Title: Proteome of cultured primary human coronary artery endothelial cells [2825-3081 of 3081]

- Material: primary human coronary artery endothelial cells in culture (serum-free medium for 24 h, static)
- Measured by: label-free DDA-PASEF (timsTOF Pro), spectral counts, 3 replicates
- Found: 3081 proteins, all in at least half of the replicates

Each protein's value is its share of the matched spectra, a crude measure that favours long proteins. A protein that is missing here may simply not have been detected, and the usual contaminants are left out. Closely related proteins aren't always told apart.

gene	protein id	description	amount (ppm)	found in
CYP20A1	Q6UW02	Cytochrome P450 20A1	40	3/3
WDR11	Q9BZH6	WD repeat-containing protein 11	40	2/3
RAB5A	P20339	Ras-related protein Rab-5A	40	2/3
PRKCH	P24723	Protein kinase C eta type	40	3/3
PRPSAP1	Q14558	Phosphoribosyl pyrophosphate synthase-associated protein 1	40	3/3
TEX10	Q9NXF1	Testis-expressed protein 10	40	3/3
ABHD14B	Q96IU4	Putative protein-lysine deacylase ABHD14B	40	3/3
DHCR7	Q9UBM7	7-dehydrocholesterol reductase	40	3/3
CNOT1	A5YKK6	CCR4-NOT transcription complex subunit 1	40	3/3
CYFIP2	Q96F07	Cytoplasmic FMR1-interacting protein 2	40	3/3
MRPS18A	Q9NVS2	Large ribosomal subunit protein mL66	40	3/3
RRP8	O43159	Ribosomal RNA-processing protein 8	40	3/3
SLC7A11	Q9UPY5	Cystine/glutamate transporter	40	3/3
SLC44A2	Q8IWA5	Choline transporter-like protein 2	40	3/3
MFN2	O95140	Mitofusin-2	40	3/3
DGKA	P23743	Diacylglycerol kinase alpha	40	3/3
GON7	Q9BXV9	EKC/KEOPS complex subunit GON7	40	3/3
UBE2G1	P62253	Ubiquitin-conjugating enzyme E2 G1	40	3/3
PKN2	Q16513	Serine/threonine-protein kinase N2	40	3/3
HIGD1A	Q9Y241	HIG1 domain family member 1A, mitochondrial	40	3/3
LANCL1	O43813	Glutathione S-transferase LANCL1	40	3/3
DCAF13	Q9NV06	DDB1- and CUL4-associated factor 13	40	3/3
EIPR1	Q53HC9	EARP and GARP complex-interacting protein 1	40	3/3
TGFB1I1	O43294	Transforming growth factor beta-1-induced transcript 1 protein	40	3/3
BCKDHB	P21953	2-oxoisovalerate dehydrogenase subunit beta, mitochondrial	40	3/3
AAAS	Q9NRG9	Aladin	40	3/3
RPL36A	P83881	Large ribosomal subunit protein eL42	40	3/3
ALDH4A1	P30038	Delta-1-pyrroline-5-carboxylate dehydrogenase, mitochondrial	40	3/3
CXADR	P78310	Coxsackievirus and adenovirus receptor	40	3/3
TPMT	P51580	Thiopurine S-methyltransferase	40	3/3
ERLEC1	Q96DZ1	Endoplasmic reticulum lectin 1	40	3/3
SNX27	Q96L92	Sorting nexin-27	40	3/3
DPP4	P27487	Dipeptidyl peptidase 4	40	3/3
HARS2	P49590	Histidine--tRNA ligase, mitochondrial	40	3/3
TMEM11	P17152	Transmembrane protein 11, mitochondrial	40	3/3
BYSL	Q13895	Bystin	40	3/3
LRRC57	Q8N9N7	Leucine-rich repeat-containing protein 57	40	3/3
ARHGEF10	O15013	Rho guanine nucleotide exchange factor 10	40	3/3
NDUFB8	O95169	NADH dehydrogenase [ubiquinone] 1 beta subcomplex subunit 8, mitochondrial	40	3/3
TTC38	Q5R3I4	Tetratricopeptide repeat protein 38	40	3/3
SEC16A	O15027	Protein transport protein Sec16A	40	3/3
APOO	Q9BUR5	MICOS complex subunit MIC26	40	3/3
GPR107	Q5VW38	Protein GPR107	40	3/3
ASPSCR1	Q9BZE9	Tether containing UBX domain for GLUT4	40	3/3
SLC25A4	P12235	ADP/ATP translocase 1	40	3/3
HSDL1	Q3SXM5	Inactive hydroxysteroid dehydrogenase-like protein 1	40	3/3
H6PD	O95479	GDH/6PGL endoplasmic bifunctional protein	40	2/3
SLC4A7	Q9Y6M7	Sodium bicarbonate cotransporter 3	40	2/3
DHX38	Q92620	Pre-mRNA-splicing factor ATP-dependent RNA helicase PRP16	40	2/3
HMGN2	P05204	Non-histone chromosomal protein HMG-17	40	2/3
TMEM14C	Q9P0S9	Transmembrane protein 14C	40	2/3
EPB41L5	Q9HCM4	Band 4.1-like protein 5	40	2/3
DAPK1	P53355	Death-associated protein kinase 1	40	2/3
PMVK	Q15126	Phosphomevalonate kinase	40	2/3
VWA5A	O00534	von Willebrand factor A domain-containing protein 5A	40	2/3
ATG7	O95352	Ubiquitin-like modifier-activating enzyme ATG7	40	2/3
COA4	Q9NYJ1	Cytochrome c oxidase assembly factor 4 homolog, mitochondrial	40	2/3
SETD3	Q86TU7	Actin-histidine N-methyltransferase	40	2/3
PANK4	Q9NVE7	4'-phosphopantetheine phosphatase	40	2/3
UBE4B	O95155	Ubiquitin conjugation factor E4 B	40	2/3
TGFB1	P01137	Transforming growth factor beta-1 proprotein	32	2/3
PEX19	P40855	Peroxisomal biogenesis factor 19	32	2/3
DHX30	Q7L2E3	ATP-dependent RNA helicase DHX30	32	2/3
GEMIN6	Q8WXD5	Gem-associated protein 6	32	2/3
STX16	O14662	Syntaxin-16	32	2/3
IFITM1	P13164	Interferon-induced transmembrane protein 1	32	2/3
LARP4B	Q92615	La-related protein 4B	32	2/3
GPALPP1	Q8IXQ4	GPALPP motifs-containing protein 1	32	2/3
ADAM17	P78536	Disintegrin and metalloproteinase domain-containing protein 17	32	2/3
VPS28	Q9UK41	Vacuolar protein sorting-associated protein 28 homolog	32	2/3
CADM3	Q8N126	Cell adhesion molecule 3	32	2/3
LMAN2L	Q9H0V9	VIP36-like protein	32	2/3
ISY1	Q9ULR0	Pre-mRNA-splicing factor ISY1 homolog	32	3/3
MKRN2	Q9H000	E3 ubiquitin-protein ligase makorin-2	32	3/3
FTO	Q9C0B1	Alpha-ketoglutarate-dependent dioxygenase FTO	32	3/3
BPNT2	Q9NX62	Golgi-resident adenosine 3',5'-bisphosphate 3'-phosphatase	32	3/3
NUBP2	Q9Y5Y2	Cytosolic Fe-S cluster assembly factor NUBP2	32	3/3
HSPA4L	O95757	Heat shock 70 kDa protein 4L	32	3/3
AGPAT5	Q9NUQ2	1-acyl-sn-glycerol-3-phosphate acyltransferase epsilon	32	3/3
CPSF3	Q9UKF6	Cleavage and polyadenylation specificity factor subunit 3	32	3/3
UHRF2	Q96PU4	E3 ubiquitin-protein ligase UHRF2	32	3/3
WDR77	Q9BQA1	Methylosome protein WDR77	32	3/3
YTHDC1	Q96MU7	YTH domain-containing protein 1	32	3/3
RPS6KB1	P23443	Ribosomal protein S6 kinase beta-1	32	3/3
CAP2	P40123	Adenylyl cyclase-associated protein 2	32	3/3
GDE1	Q9NZC3	Glycerophosphodiester phosphodiesterase 1	32	2/3
MSRA	Q9UJ68	Mitochondrial peptide methionine sulfoxide reductase	32	3/3
NUB1	Q9Y5A7	NEDD8 ultimate buster 1	32	3/3
PPFIBP1	Q86W92	Liprin-beta-1	32	3/3
SART3	Q15020	Spliceosome associated factor 3, U4/U6 recycling protein	32	3/3
AATF	Q9NY61	Protein AATF	32	3/3
GYS1	P13807	Glycogen [starch] synthase, muscle	32	3/3
PDXDC1	Q6P996	Pyridoxal-dependent decarboxylase domain-containing protein 1	32	3/3
PREPL	Q4J6C6	Prolyl endopeptidase-like	32	3/3
TBCC	Q15814	Tubulin-specific chaperone C	32	3/3
RABGAP1L	Q5R372	Rab GTPase-activating protein 1-like	32	3/3
TMA16	Q96EY4	Translation machinery-associated protein 16	32	3/3
RER1	O15258	Protein RER1	32	3/3
PLAT	P00750	Tissue-type plasminogen activator	32	3/3
POLR2J	P52435	DNA-directed RNA polymerase II subunit RPB11-a	32	3/3
ACTBL2	Q562R1	Beta-actin-like protein 2	32	3/3
GTPBP1	O00178	GTP-binding protein 1	32	3/3
SYNE2	Q8WXH0	Nesprin-2	32	3/3
CRYZL1	O95825	Quinone oxidoreductase-like protein 1	32	3/3
RHOT2	Q8IXI1	Mitochondrial Rho GTPase 2	32	3/3
FRYL	O94915	Protein furry homolog-like	32	3/3
AAGAB	Q6PD74	Alpha- and gamma-adaptin-binding protein p34	32	3/3
INPP5K	Q9BT40	Inositol polyphosphate 5-phosphatase K	32	3/3
COQ9	O75208	Ubiquinone biosynthesis protein COQ9, mitochondrial	32	3/3
EXOSC4	Q9NPD3	Exosome complex component RRP41	32	3/3
ARPIN	Q7Z6K5	Arpin	32	3/3
SENP3	Q9H4L4	Sentrin-specific protease 3	32	3/3
MGAT1	P26572	Alpha-1,3-mannosyl-glycoprotein 2-beta-N-acetylglucosaminyltransferase	32	3/3
ATP11C	Q8NB49	Phospholipid-transporting ATPase IG	32	3/3
MARCHF5	Q9NX47	E3 ubiquitin-protein ligase MARCHF5	32	3/3
MTA2	O94776	Metastasis-associated protein MTA2	32	2/3
EMC10	Q5UCC4	ER membrane protein complex subunit 10	32	2/3
RRP1	P56182	Ribosomal RNA processing protein 1 homolog A	32	2/3
YAP1	P46937	Transcriptional coactivator YAP1	32	2/3
SYNJ2	O15056	Synaptojanin-2	32	2/3
STAT6	P42226	Signal transducer and activator of transcription 6	32	2/3
RAB3GAP1	Q15042	Rab3 GTPase-activating protein catalytic subunit	32	2/3
SMARCA2	P51531	SWI/SNF-related matrix-associated actin-dependent regulator of chromatin subfamily A member 2	32	2/3
LARP7	Q4G0J3	La-related protein 7	32	2/3
EXOC3	O60645	Exocyst complex component 3	32	2/3
UBE2Q1	Q7Z7E8	Ubiquitin-conjugating enzyme E2 Q1	32	2/3
DIDO1	Q9BTC0	Death-inducer obliterator 1	32	2/3
PLSCR1	O15162	Phospholipid scramblase 1	32	2/3
REPS1	Q96D71	RalBP1-associated Eps domain-containing protein 1	32	2/3
ITPR2	Q14571	Inositol 1,4,5-trisphosphate-gated calcium channel ITPR2	32	2/3
ME3	Q16798	NADP-dependent malic enzyme, mitochondrial	32	2/3
SPRYD7	Q5W111	SPRY domain-containing protein 7	32	2/3
MICU2	Q8IYU8	Calcium uptake protein 2, mitochondrial	32	2/3
KDSR	Q06136	3-ketodihydrosphingosine reductase	32	2/3
NBAS	A2RRP1	NBAS subunit of NRZ tethering complex	32	2/3
FNTB	P49356	Protein farnesyltransferase subunit beta	32	2/3
AP1B1	Q10567	AP-1 complex subunit beta-1	32	2/3
TIA1	P31483	Cytotoxic granule associated RNA binding protein TIA1	32	2/3
EXOC5	O00471	Exocyst complex component 5	32	2/3
RARS2	Q5T160	Probable arginine--tRNA ligase, mitochondrial	32	2/3
SNX4	O95219	Sorting nexin-4	32	2/3
ITPA	Q9BY32	Inosine triphosphate pyrophosphatase	32	2/3
HEATR1	Q9H583	HEAT repeat-containing protein 1	32	2/3
RNF181	Q9P0P0	E3 ubiquitin-protein ligase RNF181	32	2/3
FOCAD	Q5VW36	Focadhesin	32	2/3
POLR1B	Q9H9Y6	DNA-directed RNA polymerase I subunit RPA2	32	2/3
IPO11	Q9UI26	Importin-11	32	2/3
CDC73	Q6P1J9	Parafibromin	32	2/3
MOCS2	O96007	Molybdopterin synthase catalytic subunit	32	2/3
ALKBH5	Q6P6C2	RNA demethylase ALKBH5	32	2/3
CTCF	P49711	Transcriptional repressor CTCF	32	2/3
COA6	Q5JTJ3	Cytochrome c oxidase assembly factor 6 homolog	24	2/3
CDC42EP1	Q00587	Cdc42 effector protein 1	24	2/3
UACA	Q9BZF9	Uveal autoantigen with coiled-coil domains and ankyrin repeats	24	2/3
ADAMTSL1	Q8N6G6	ADAMTS-like protein 1	24	2/3
STAG2	Q8N3U4	Cohesin subunit SA-2	24	2/3
MTMR2	Q13614	Phosphatidylinositol-3,5-bisphosphate 3-phosphatase MTMR2	24	2/3
HECTD3	Q5T447	E3 ubiquitin-protein ligase HECTD3	24	2/3
DDX54	Q8TDD1	ATP-dependent RNA helicase DDX54	24	2/3
RASA3	Q14644	Ras GTPase-activating protein 3	24	2/3
BPGM	P07738	Bisphosphoglycerate mutase	24	2/3
MLKL	Q8NB16	Mixed lineage kinase domain-like protein	24	2/3
KYAT3	Q6YP21	Kynurenine--oxoglutarate transaminase 3	24	2/3
RAD23A	P54725	UV excision repair protein RAD23 homolog A	24	2/3
PURB	Q96QR8	Transcriptional regulator protein Pur-beta	24	2/3
DAD1	P61803	Dolichyl-diphosphooligosaccharide--protein glycosyltransferase subunit DAD1	24	2/3
FCHO2	Q0JRZ9	F-BAR domain only protein 2	24	2/3
NSA2	O95478	Ribosome biogenesis protein NSA2 homolog	24	2/3
ANKRD17	O75179	Ankyrin repeat domain-containing protein 17	24	2/3
ISCU	Q9H1K1	Iron-sulfur cluster assembly enzyme ISCU	24	2/3
ABLIM3	O94929	Actin-binding LIM protein 3	24	2/3
ENDOG	Q14249	Endonuclease G, mitochondrial	24	2/3
DCTN6	O00399	Dynactin subunit 6	24	2/3
MTHFD2	P13995	Bifunctional methylenetetrahydrofolate dehydrogenase/cyclohydrolase, mitochondrial	24	2/3
KIFBP	Q96EK5	KIF-binding protein	24	2/3
JAGN1	Q8N5M9	Protein jagunal homolog 1	24	2/3
CNOT2	Q9NZN8	CCR4-NOT transcription complex subunit 2	24	3/3
ASF1A	Q9Y294	Histone chaperone ASF1A	24	3/3
IRF3	Q14653	Interferon regulatory factor 3	24	3/3
SCFD2	Q8WU76	Sec1 family domain-containing protein 2	24	3/3
ZC3H11A	O75152	Zinc finger CCCH domain-containing protein 11A	24	3/3
COG3	Q96JB2	Conserved oligomeric Golgi complex subunit 3	24	3/3
RFC3	P40938	Replication factor C subunit 3	24	3/3
SH3D19	Q5HYK7	SH3 domain-containing protein 19	24	3/3
UBLCP1	Q8WVY7	Ubiquitin-like domain-containing CTD phosphatase 1	24	3/3
OGT	O15294	UDP-N-acetylglucosamine--peptide N-acetylglucosaminyltransferase 110 kDa subunit	24	3/3
EPHB4	P54760	Ephrin type-B receptor 4	24	3/3
ABCF3	Q9NUQ8	ATP-binding cassette sub-family F member 3	24	3/3
OGA	O60502	Protein O-GlcNAcase	24	3/3
RMDN3	Q96TC7	Regulator of microtubule dynamics protein 3	24	3/3
CSK	P41240	Tyrosine-protein kinase CSK	24	3/3
PPME1	Q9Y570	Protein phosphatase methylesterase 1	24	3/3
MTMR6	Q9Y217	Phosphatidylinositol-3,5-bisphosphate 3-phosphatase MTMR6	24	3/3
OXSR1	O95747	Serine/threonine-protein kinase OSR1	24	3/3
POGLUT1	Q8NBL1	Protein O-glucosyltransferase 1	24	3/3
MRI1	Q9BV20	Methylthioribose-1-phosphate isomerase	24	3/3
RRAGC	Q9HB90	Ras-related GTP-binding protein C	24	3/3
TNFSF18	Q9UNG2	Tumor necrosis factor ligand superfamily member 18	24	3/3
MGST2	Q99735	Microsomal glutathione S-transferase 2	24	3/3
CERT1	Q9Y5P4	Ceramide transfer protein	24	3/3
NAGA	P17050	Alpha-N-acetylgalactosaminidase	24	3/3
FLRT2	O43155	Leucine-rich repeat transmembrane protein FLRT2	24	3/3
TRAM1	Q15629	Translocating chain-associated membrane protein 1	24	3/3
USP4	Q13107	Ubiquitin carboxyl-terminal hydrolase 4	24	3/3
PAXX	Q9BUH6	Protein PAXX	24	2/3
RBFOX2	O43251	RNA binding protein fox-1 homolog 2	24	2/3
ANAPC7	Q9UJX3	Anaphase-promoting complex subunit 7	24	2/3
ADAM9	Q13443	Disintegrin and metalloproteinase domain-containing protein 9	24	2/3
XXYLT1	Q8NBI6	Xyloside xylosyltransferase 1	24	2/3
ERGIC3	Q9Y282	Endoplasmic reticulum-Golgi intermediate compartment protein 3	24	2/3
BRD3	Q15059	Bromodomain-containing protein 3	24	2/3
BRCC3	P46736	Lys-63-specific deubiquitinase BRCC36	24	2/3
CPSF1	Q10570	Cleavage and polyadenylation specificity factor subunit 1	24	2/3
IFT20	Q8IY31	Intraflagellar transport protein 20 homolog	24	2/3
QPCTL	Q9NXS2	Glutaminyl-peptide cyclotransferase-like protein	24	2/3
EIF4G3	O43432	Eukaryotic translation initiation factor 4 gamma 3	24	2/3
MPG	P29372	DNA-3-methyladenine glycosylase	24	2/3
ARAP3	Q8WWN8	Arf-GAP with Rho-GAP domain, ANK repeat and PH domain-containing protein 3	24	2/3
PLEKHO2	Q8TD55	Pleckstrin homology domain-containing family O member 2	24	2/3
BCR	P11274	Breakpoint cluster region protein	24	2/3
SELENOH	Q8IZQ5	Selenoprotein H	24	2/3
PREX1	Q8TCU6	Phosphatidylinositol 3,4,5-trisphosphate-dependent Rac exchanger 1 protein	24	2/3
ARMC10	Q8N2F6	Armadillo repeat-containing protein 10	24	2/3
EPHB2	P29323	Ephrin type-B receptor 2	24	2/3
PCYOX1L	Q8NBM8	Prenylcysteine oxidase 1-like	24	2/3
YTHDC2	Q9H6S0	3'-5' RNA helicase YTHDC2	24	2/3
AASS	Q9UDR5	Alpha-aminoadipic semialdehyde synthase, mitochondrial	24	2/3
DHODH	Q02127	Dihydroorotate dehydrogenase (quinone), mitochondrial	24	2/3
PELO	Q9BRX2	Protein pelota homolog	24	2/3
DYNLT3	P51808	Dynein light chain Tctex-type 3	24	2/3
PCCA	P05165	Propionyl-CoA carboxylase alpha chain, mitochondrial	24	2/3
STAM2	O75886	Signal transducing adapter molecule 2	24	2/3
CDK12	Q9NYV4	Cyclin-dependent kinase 12	24	2/3
PGM2L1	Q6PCE3	Glucose 1,6-bisphosphate synthase	24	2/3
THOC1	Q96FV9	THO complex subunit 1	24	2/3
UNC13D	Q70J99	Protein unc-13 homolog D	24	2/3
ATRN	O75882	Attractin	24	2/3
WDR3	Q9UNX4	WD repeat-containing protein 3	24	2/3
DNMBP	Q6XZF7	Dynamin-binding protein	24	2/3
MAPK9/MAPK10	P45984	Mitogen-activated protein kinase 9	24	2/3
EML4	Q9HC35	Echinoderm microtubule-associated protein-like 4	24	2/3
ARVCF	O00192	Splicing regulator ARVCF	24	2/3
RIDA	P52758	2-iminobutanoate/2-iminopropanoate deaminase	24	2/3
PLXNA2	O75051	Plexin-A2	24	2/3
SEH1L	Q96EE3	Nucleoporin SEH1	24	2/3
PDS5A	Q29RF7	Sister chromatid cohesion protein PDS5 homolog A	24	2/3
UBE2O	Q9C0C9	(E3-independent) E2 ubiquitin-conjugating enzyme	24	2/3
PDCD11	Q14690	Protein RRP5 homolog	24	2/3
TBRG4	Q969Z0	FAST kinase domain-containing protein 4	24	2/3
ACE	P12821	Angiotensin-converting enzyme	24	2/3
BMS1	Q14692	Ribosome biogenesis protein BMS1 homolog	24	2/3
NHLRC2	Q8NBF2	NHL repeat-containing protein 2	24	2/3
SH3PXD2B	A1X283	SH3 and PX domain-containing protein 2B	24	2/3
PALLD	Q8WX93	Palladin	24	2/3
SLC25A29	Q8N8R3	Mitochondrial basic amino acids transporter	24	2/3
RBM34	P42696	RNA-binding protein 34	24	2/3
ADAMTS1	Q9UHI8	A disintegrin and metalloproteinase with thrombospondin motifs 1	24	2/3